Title: Aedes aegypti 5568331, SHSP domain-containing protein

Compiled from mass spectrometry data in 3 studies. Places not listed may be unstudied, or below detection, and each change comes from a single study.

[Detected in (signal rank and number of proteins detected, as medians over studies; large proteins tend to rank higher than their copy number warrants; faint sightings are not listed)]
• larva | #360 of 860 (1 study)
• midgut | #840 of 2900 (1 study)
• Aag-2 cells | #870 of 1400 (1 study)